**Protein content of immature zygotic embryos of maize Tuxpeño VS-535 (rows 1–209 of 1675)**

Immature zygotic embryos were dissected from developing kernels of the tropical maize cultivar Tuxpeño VS-535. These embryos are the usual starting material for inducing embryogenic callus and somatic embryogenesis in maize. Proteins were extracted with phenol and analysed by label-free shotgun mass spectrometry.

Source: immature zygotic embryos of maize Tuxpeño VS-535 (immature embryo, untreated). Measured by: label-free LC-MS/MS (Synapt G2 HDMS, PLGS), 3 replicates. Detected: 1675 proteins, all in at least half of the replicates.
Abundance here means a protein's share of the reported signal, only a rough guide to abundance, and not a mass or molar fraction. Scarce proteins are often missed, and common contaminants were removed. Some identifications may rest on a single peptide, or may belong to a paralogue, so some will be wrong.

| Rank | Gene or accession | Description | Abundance (%) |
| --- | --- | --- | --- |
| 1 | ENO1_5 | Enolase 1 | 0.7 |
| 2 | ENO1 | Enolase 1 | 0.69 |
| 3 | ZEAMMB73_Zm00001d045431 | Enolase 1 | 0.67 |
| 4 | B8A0W7 | phosphopyruvate hydratase | 0.67 |
| 5 | GAPC2 | Glyceraldehyde-3-phosphate dehydrogenase 2, cytosolic | 0.6 |
| 6 | LOC542718 | Glyceraldehyde-3-phosphate dehydrogenase | 0.57 |
| 7 | GAPC3_1 | Glyceraldehyde-3-phosphate dehydrogenase | 0.57 |
| 8 | GAPC3 | Glyceraldehyde-3-phosphate dehydrogenase 3, cytosolic | 0.57 |
| 9 | GAPC3_0 | Glyceraldehyde-3-phosphate dehydrogenase | 0.57 |
| 10 | ZEAMMB73_Zm00001d017121 | Glyceraldehyde-3-phosphate dehydrogenase4 | 0.57 |
| 11 | B6TG76 | Glyceraldehyde-3-phosphate dehydrogenase | 0.56 |
| 12 | gpc4 | Cytosolic glyceroldehyde-3-phosphate dehydrogenase GAPC4 | 0.56 |
| 13 | B4G0L9 | Glyceraldehyde-3-phosphate dehydrogenase | 0.56 |
| 14 | B6T7A4 | Glyceraldehyde-3-phosphate dehydrogenase | 0.55 |
| 15 | GAPC1 | Glyceraldehyde-3-phosphate dehydrogenase 1, cytosolic | 0.53 |
| 16 | B6SJZ8 | Glyceraldehyde-3-phosphate dehydrogenase | 0.53 |
| 17 | ZEAMMB73_Zm00001d049641 | Glyceraldehyde-3-phosphate dehydrogenase | 0.53 |
| 18 | GAPC2_0 | Glyceraldehyde-3-phosphate dehydrogenase | 0.52 |
| 19 | R40C1_1 | Ricin B-like lectin R40C1 | 0.5 |
| 20 | GAPC1_1 | Glyceraldehyde-3-phosphate dehydrogenase | 0.5 |
| 21 | GAPC1_2 | Glyceraldehyde-3-phosphate dehydrogenase 1_ cytosolic | 0.48 |
| 22 | C0PC38 | Gp_dh_N domain-containing protein | 0.43 |
| 23 | GAPC | Glyceraldehyde 3-phosphate dehydrogenase | 0.39 |
| 24 | LOC103635498 | Elongation factor 1-alpha | 0.39 |
| 25 | B4FY16 | Elongation factor 1-alpha | 0.39 |
| 26 | ZEAMMB73_Zm00001d037873 | Elongation factor 1-alpha | 0.39 |
| 27 | ZEAMMB73_Zm00001d009870 | Elongation factor 1-alpha | 0.38 |
| 28 | Q9M7E0 | Elongation factor 1-alpha | 0.38 |
| 29 | ZEAMMB73_Zm00001d037905 | Elongation factor 1-alpha | 0.38 |
| 30 | REFA1_2 | Elongation factor 1-alpha | 0.38 |
| 31 | B6T433 | Elongation factor 1-alpha | 0.38 |
| 32 | ALF_1 | Fructose-bisphosphate aldolase | 0.38 |
| 33 | LOC542261 | Fructose-bisphosphate aldolase | 0.38 |
| 34 | LOC100037748 | Elongation factor 1-alpha | 0.38 |
| 35 | REFA1_3 | Elongation factor 1-alpha | 0.38 |
| 36 | B6TBL5 | Elongation factor 1-alpha | 0.38 |
| 37 | EF1-A | Elongation factor 1-alpha | 0.37 |
| 38 | EF1A_2 | Elongation factor 1-alpha | 0.37 |
| 39 | EF1A | Elongation factor 1-alpha | 0.37 |
| 40 | ZEAMMB73_Zm00001d036086 | Enolase | 0.37 |
| 41 | P08440 | Fructose-bisphosphate aldolase, cytoplasmic isozyme | 0.35 |
| 42 | ENO1_4 | Enolase 1 | 0.34 |
| 43 | LOC103650526 | Heat shock 70 kDa protein 3 | 0.33 |
| 44 | LOC100286309 | Elongation factor 1-alpha | 0.33 |
| 45 | LOC100272913 | Fructose-bisphosphate aldolase | 0.33 |
| 46 | LOC103639924 | Heat shock protein 70 | 0.33 |
| 47 | ALF_0 | Fructose-bisphosphate aldolase | 0.33 |
| 48 | ZEAMMB73_Zm00001d041550 | Heat shock 70 kDa protein 3 | 0.32 |
| 49 | ZEAMMB73_Zm00001d030725 | Heat shock protein 70 | 0.32 |
| 50 | ZEAMMB73_Zm00001d046449 | Elongation factor 1-alpha9 | 0.32 |
| 51 | Zm00014a_037864 | Elongation factor 1-alpha | 0.31 |
| 52 | LOC100284707 | Elongation factor 1-alpha | 0.31 |
| 53 | ZEAMMB73_Zm00001d006596 | Elongation factor 1-alpha | 0.31 |
| 54 | B4FRE1 | Elongation factor 1-alpha | 0.3 |
| 55 | SUS1 | Sucrose synthase 2 | 0.29 |
| 56 | LOC542247 | Sucrose synthase | 0.29 |
| 57 | SUS1_0 | Sucrose synthase | 0.29 |
| 58 | ZEAMMB73_Zm00001d047253 | Sucrose synthase | 0.29 |
| 59 | Q9M7E5 | Elongation factor 1-alpha | 0.29 |
| 60 | ZEAMMB73_Zm00001d036904 | Elongation factor 1-alpha10 | 0.28 |
| 61 | Q9M7E6 | Elongation factor 1-alpha | 0.28 |
| 62 | B6T3P9 | Enolase | 0.27 |
| 63 | ZEAMMB73_Zm00001d030373 | Enolase2 | 0.27 |
| 64 | B6SS31 | Hydroxyproline-rich glycoprotein family protein | 0.27 |
| 65 | ENO2 | Enolase 2 | 0.27 |
| 66 | C4J722 | Hydroxyproline-rich glycoprotein family protein | 0.27 |
| 67 | ZEAMMB73_Zm00001d022421 | Hydroxyproline-rich glycoprotein family protein | 0.25 |
| 68 | R40G2_0 | Ricin B-like lectin R40G2 | 0.25 |
| 69 | LOC100285098 | Elongation factor 2 | 0.24 |
| 70 | Zm00014a_006516 | Elongation factor 2 | 0.24 |
| 71 | ZEAMMB73_Zm00001d012770 | Putative translation elongation factor family protein | 0.24 |
| 72 | Q9M7E1 | Elongation factor 1-alpha | 0.23 |
| 73 | LOC100274579 | Phosphoglycerate kinase | 0.23 |
| 74 | LOC100281806 | Heat shock cognate 70 kDa protein 2 | 0.23 |
| 75 | B6U1E4 | Heat shock cognate 70 kDa protein 2 | 0.23 |
| 76 | Zm00014a_014246 | Phosphoglycerate kinase | 0.22 |
| 77 | LOC103644298 | Elongation factor 2 | 0.22 |
| 78 | ZEAMMB73_Zm00001d028630 | Heat shock cognate 70 kDa protein 2 | 0.22 |
| 79 | ZEAMMB73_Zm00001d043834 | ATP synthase subunit beta | 0.22 |
| 80 | ATPB | ATP synthase subunit beta, mitochondrial | 0.21 |
| 81 | ZEAMMB73_Zm00001d038929 | ATP synthase subunit beta | 0.21 |
| 82 | ATPB_4 | ATP synthase subunit beta | 0.21 |
| 83 | LOC100501536 | Heat shock 70 kDa protein | 0.21 |
| 84 | LOC103651028 | Putative mediator of RNA polymerase II transcription subunit 37c | 0.21 |
| 85 | LOC103635762 | Putative mediator of RNA polymerase II transcription subunit 37c | 0.21 |
| 86 | LOS1_3 | Elongation factor 2 | 0.2 |
| 87 | ZEAMMB73_Zm00001d012420 | Heat shock 70 kDa protein | 0.2 |
| 88 | B6SI53 | Fructose-bisphosphate aldolase | 0.2 |
| 89 | ZEAMMB73_Zm00001d010529 | Putative mediator of RNA polymerase II transcription subunit 37c | 0.2 |
| 90 | ZEAMMB73_Zm00001d042922 | Putative mediator of RNA polymerase II transcription subunit 37c | 0.2 |
| 91 | FRK2 | Fructokinase-2 | 0.2 |
| 92 | MED37E_0 | Putative mediator of RNA polymerase II transcription subunit 37e | 0.2 |
| 93 | ZEAMMB73_Zm00001d009488 | ATP synthase subunit beta | 0.2 |
| 94 | ATPB_2 | ATP synthase subunit beta | 0.2 |
| 95 | B6SVV9 | ATP synthase subunit beta | 0.2 |
| 96 | B6TB39 | Fructokinase-2 | 0.19 |
| 97 | Q9M7E4 | Elongation factor 1 alpha | 0.19 |
| 98 | ZEAMMB73_Zm00001d035037 | Fructokinase-2 | 0.19 |
| 99 | C0PE24 | Triosephosphate isomerase, cytosolic | 0.19 |
| 100 | ZEAMMB73_Zm00001d039865 | Triose phosphate isomerase4 | 0.19 |
| 101 | TPIS_0 | Triosephosphate isomerase_ cytosolic | 0.19 |
| 102 | P12863 | Triosephosphate isomerase, cytosolic | 0.19 |
| 103 | MED37E_1 | Putative mediator of RNA polymerase II transcription subunit 37e | 0.19 |
| 104 | B6SIG5 | Triosephosphate isomerase_ cytosolic | 0.19 |
| 105 | ZEAMMB73_Zm00001d053838 | Ubiquitin2 | 0.19 |
| 106 | ubq-1_0 | Polyubiquitin-A | 0.19 |
| 107 | ubq-1_1 | Polyubiquitin-A | 0.19 |
| 108 | B6TP93 | Fructokinase-2 | 0.19 |
| 109 | B6THF2 | Fructokinase-2 | 0.19 |
| 110 | LOC541942 | 5-methyltetrahydropteroyltriglutamate--homocysteine methyltransferase 1 | 0.18 |
| 111 | Zm00014a_037403 | 5-methyltetrahydropteroyltriglutamate--homocysteine S-methyltransferase | 0.18 |
| 112 | Q8W529 | Methionine synthase | 0.18 |
| 113 | Q41752 | Clone MubG1 ubiquitin | 0.18 |
| 114 | B6T8L6 | Fructokinase-2 | 0.18 |
| 115 | ZEAMMB73_Zm00001d035038 | Fructokinase-like 1 chloroplastic | 0.18 |
| 116 | Pgk-2 | Phosphoglycerate kinase | 0.18 |
| 117 | HSP70 | Heat shock 70 kDa protein | 0.18 |
| 118 | B6TPJ8 | Fructokinase-2 | 0.18 |
| 119 | B6TB29 | Fructokinase-2 | 0.17 |
| 120 | ZEAMMB73_Zm00001d015327 | Ubiquitin1 | 0.17 |
| 121 | ZEAMMB73_Zm00001d031128 | 5-methyltetrahydropteroyltriglutamate--homocysteine methyltransferase 1 | 0.17 |
| 122 | LOC100272911 | Heat shock 70 kDa protein 5 | 0.17 |
| 123 | ZEAMMB73_Zm00001d013367 | Tubulin alpha chain | 0.17 |
| 124 | LOC100381303 | Tubulin alpha chain | 0.17 |
| 125 | B6TJ90 | Multifunctional fusion protein | 0.17 |
| 126 | B6T0P4 | Histone H4 | 0.16 |
| 127 | TUBA1 | Tubulin alpha-1 chain | 0.16 |
| 128 | ZEAMMB73_Zm00001d031332 | Heat shock protein 90-2 | 0.16 |
| 129 | B6TIH3 | Histone H4 | 0.16 |
| 130 | B6T2G0 | Histone H4 | 0.16 |
| 131 | H4 | Histone H4.3 | 0.16 |
| 132 | B6SYV9 | Histone H4 | 0.16 |
| 133 | HSP90-1 | Heat shock protein 90 | 0.16 |
| 134 | B6TP44 | Histone H4 | 0.16 |
| 135 | B6TFY8 | Histone H4 | 0.16 |
| 136 | C0PLZ0 | HATPase_c domain-containing protein | 0.16 |
| 137 | HSP81-1_0 | Heat shock protein 81-1 | 0.16 |
| 138 | LOC100272368 | Heat shock protein 90-2 | 0.16 |
| 139 | B7ZYU3 | PfkB domain-containing protein | 0.16 |
| 140 | Q9M7E3 | Elongation factor 1-alpha | 0.15 |
| 141 | PGDH1_1 | D-3-phosphoglycerate dehydrogenase | 0.15 |
| 142 | SPBC29A10.10c_3 | Histone H4 | 0.15 |
| 143 | B4FRL9 | Uncharacterized protein | 0.15 |
| 144 | ZEAMMB73_Zm00001d047799 | Heat shock 70 kDa protein 5 | 0.15 |
| 145 | ZEAMMB73_Zm00001d020898 | Heat shock protein 90-2 | 0.14 |
| 146 | ZEAMMB73_Zm00001d011087 | Actin-7 | 0.14 |
| 147 | AC97_3 | Actin-97 | 0.14 |
| 148 | ZEAMMB73_Zm00001d035722 | Actin-7 | 0.14 |
| 149 | LOC100191561 | Actin-7 | 0.14 |
| 150 | ZEAMMB73_Zm00001d034771 | Elongation factor 2 | 0.14 |
| 151 | B4FRM3 | fructose-bisphosphate aldolase | 0.14 |
| 152 | MED37C_1 | Putative mediator of RNA polymerase II transcription subunit 37c | 0.14 |
| 153 | B6TGA3 | Histone H4 | 0.14 |
| 154 | B6T275 | Histone H4 | 0.14 |
| 155 | B6T0G9 | Histone H4 | 0.14 |
| 156 | B6T5U3 | Histone H4 | 0.14 |
| 157 | SSI2_0 | Stearoyl-[acyl-carrier-protein] 9-desaturase 2_ chloroplastic | 0.14 |
| 158 | B6TYP2 | Acyl-desaturase | 0.14 |
| 159 | LOC103645840 | D-3-phosphoglycerate dehydrogenase | 0.14 |
| 160 | APX1_5 | L-ascorbate peroxidase 1_ cytosolic | 0.14 |
| 161 | LOC103639279 | APx1-Cytosolic Ascorbate Peroxidase | 0.14 |
| 162 | UBQ10 | Polyubiquitin 10 | 0.14 |
| 163 | ZEAMMB73_Zm00001d053834 | Polyubiquitin containing 7 ubiquitin monomers | 0.14 |
| 164 | ZEAMMB73_Zm00001d052855 | HSP protein | 0.13 |
| 165 | LOC103647533 | Heat shock protein 90-2 | 0.13 |
| 166 | Zm00014a_030392 | Enolase 2 | 0.13 |
| 167 | Os02g0146600_0 | Eukaryotic initiation factor 4A-3 | 0.13 |
| 168 | ZEAMMB73_Zm00001d004855 | Actin-7 | 0.13 |
| 169 | Maz81 | Actin | 0.13 |
| 170 | LOC100304239 | Actin-7 | 0.13 |
| 171 | Zm00014a_026726 | Actin-1 | 0.13 |
| 172 | HSP81-1_2 | Heat shock protein 81-1 | 0.13 |
| 173 | HSP81-1_1 | Heat shock protein 81-1 | 0.13 |
| 174 | H4_13 | Histone H4 | 0.13 |
| 175 | ZEAMMB73_Zm00001d011086 | Actin-7 | 0.13 |
| 176 | ADH1 | Alcohol dehydrogenase | 0.13 |
| 177 | Zm00014a_014370 | Actin-2 | 0.13 |
| 178 | LOC100283878 | Actin-7 | 0.13 |
| 179 | Zm00014a_035183 | Actin-7 | 0.13 |
| 180 | LOC100280540 | Actin-2 | 0.13 |
| 181 | ZEAMMB73_Zm00001d042453 | Aldolase1 | 0.13 |
| 182 | ENO1_1 | Enolase 1 | 0.13 |
| 183 | LOC100381643 | Actin-7 | 0.13 |
| 184 | Zm00014a_009975 | Actin-2 | 0.13 |
| 185 | Zm00014a_015931 | Malate dehydrogenase | 0.13 |
| 186 | ZEAMMB73_Zm00001d047757 | Ascorbate peroxidase-like protein | 0.13 |
| 187 | MubC5 | Polyubiquitin | 0.13 |
| 188 | LOC100192652 | Acyl-desaturase | 0.13 |
| 189 | SSI2_1 | Stearoyl-[acyl-carrier-protein] 9-desaturase 2_ chloroplastic | 0.13 |
| 190 | ZEAMMB73_Zm00001d012033 | Stearoyl-acyl-carrier-protein desaturase2 | 0.12 |
| 191 | SAD1 | Stearoyl-acyl carrier protein desaturase-1 | 0.12 |
| 192 | LOC100273428 | Malate dehydrogenase | 0.12 |
| 193 | ZEAMMB73_Zm00001d049975 | Enoyl-[acyl-carrier-protein] reductase | 0.12 |
| 194 | Q3HUP7 | Putative stearoyl-acyl-carrier protein desaturase | 0.12 |
| 195 | Q3HUP8 | Putative stearoyl-acyl-carrier protein desaturase | 0.12 |
| 196 | ZEAMMB73_Zm00001d042344 | Stearoyl-acyl-carrier-protein desaturase1 | 0.12 |
| 197 | LOC100191672 | Stearoyl-acyl-carrier-protein desaturase1 | 0.12 |
| 198 | Zm00014a_032358 | Eukaryotic initiation factor 4A-3 | 0.12 |
| 199 | tif-4A3 | Translational initiation factor eIF-4A | 0.12 |
| 200 | ZEAMMB73_Zm00001d014673 | Eucaryotic initiation factor4 | 0.12 |
| 201 | HSP70_4 | Heat shock protein | 0.12 |
| 202 | B6SNC1 | Acyl-desaturase | 0.12 |
| 203 | B6UB73 | APx1-Cytosolic Ascorbate Peroxidase | 0.12 |
| 204 | HSP70_5 | Heat shock cognate protein | 0.12 |
| 205 | C0PM42 | Sucrose synthase | 0.12 |
| 206 | MED37C_0 | Putative mediator of RNA polymerase II transcription subunit 37c | 0.12 |
| 207 | LOC100273311 | Aspartate aminotransferase | 0.12 |
| 208 | ZEAMMB73_Zm00001d028709 | Ascorbate peroxidase homolog3 | 0.12 |
| 209 | ZEAMMB73_Zm00001d033931 | Alcohol dehydrogenase 1 | 0.11 |

Glycolytic enzymes (enolase, glyceraldehyde-3-phosphate dehydrogenase, fructose-bisphosphate aldolase), elongation factor 1-alpha and HSP70 lead the list, as expected for actively growing tissue. Many of the top entries are near-identical isoforms or redundant database entries that share peptides, so they should not be read as separate abundant proteins.